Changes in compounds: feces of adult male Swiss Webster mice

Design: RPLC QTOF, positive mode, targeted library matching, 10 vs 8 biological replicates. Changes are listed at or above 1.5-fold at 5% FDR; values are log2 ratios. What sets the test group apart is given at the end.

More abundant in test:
1,3-Diaminopropane: +5.2, 5/5 agree, q=0.0007; Putrescine: +4.7, 10/10 agree, q=0.004; Fumaric acid: +4.3, 5/5 agree, q=0.01; Nicotinic acid or Picolinic acid: +4.2, 10/10 agree, q=0.001; 2-(4-Hydroxyphenyl)propionic acid: +4.2, 5/5 agree, q=0.004; N-Acetylputrescine: +3.6, 5/5 agree, q=0.003; Deoxycarnitine: +3.5, 10/10 agree, q=0.0005; Indolelactic acid: +3.5, 5/5 agree, q=0.005; N-Acetylglutamic acid: +3.3, 5/5 agree, q=0.01; Riboflavin: +2.9, 10/10 agree, q=0.04; Agmatine: +2.4, 10/10 agree, q=0.003; Allantoin: +2.3, 10/10 agree, q=0.007; Taurine: +1.9, 5/5 agree, q=0.02; Hypoxanthine: +1.4, 10/10 agree, q=0.04; Coproporphyrin III: +1.4, 5/5 agree, q=0.02; Pantothenic acid: +1.1, 5/5 agree, q=0.03; Arabitol or Xylitol: +1.0, 5/5 agree, q=0.04; Choline: +0.9, 10/10 agree, q=0.04; CAR 12:0: +0.9, 10/10 agree, q=0.03; Arginine: +0.8, 10/10 agree, q=0.03.

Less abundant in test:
Guanosine: -4.7, 5/5 agree, q=0.01; Cytosine: -4.0, 5/5 agree, q=0.008; Disaccharide: -4.0, 7/7 agree, q=0.03; Hexose phosphate: -3.9, 10/10 agree, q=0.0007; Glutamine: -3.4, 10/10 agree, q=0.0007; Asparagine: -3.3, 10/10 agree, q=0.001; Glutamic acid or N-Methyl-aspartic acid: -3.0, 10/10 agree, q=0.005; 1-Aminocyclopropane-1-carboxylic acid: -3.0, 10/10 agree, q=0.0007; Thymidine: -2.8, 5/5 agree, q=0.02; O-Acetylserine: -2.7, 5/5 agree, q=0.04.
Galactitol or Mannitol: -2.4, 10/10 agree, q=0.007; Uracil: -2.2, 5/5 agree, q=0.03; Adenosine: -2.2, 10/10 agree, q=0.007; Serine: -2.2, 10/10 agree, q=0.01; Rhamnose or Fucose: -1.9, 10/10 agree, q=0.01; Inosine: -1.7, 5/5 agree, q=0.01; 3-Hydroxypropionic acid: -1.6, 10/10 agree, q=0.01; Cytidine: -1.5, 5/5 agree, q=0.02; Deoxycytidine: -1.4, 10/10 agree, q=0.04; Tyrosine: -1.3, 5/5 agree, q=0.02.
1,6-Anhydroglucose: -1.2, 10/10 agree, q=0.03; Norepinephrine: -1.2, 5/5 agree, q=0.03.

The two groups: Citrobacter portucalensis mono-colonization vs germ-free. Germ-free adult male Swiss Webster mice were colonized with a single strain of Citrobacter portucalensis, a facultatively anaerobic enterobacterium, and feces were collected nine days later. The comparison is with germ-free mice from the same cohort on the same chow. Metabolites were assigned by matching retention time and mass to a library of authentic standards, so some entries cover isomers that cannot be told apart.

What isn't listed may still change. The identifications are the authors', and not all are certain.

Polyamines and related amines stand out among the increases: 1,3-diaminopropane, putrescine, N-acetylputrescine and agmatine, typical products of enterobacterial amino acid decarboxylation. Nucleosides, sugars, glutamine and asparagine fall, consistent with their use as nutrients by the bacterium.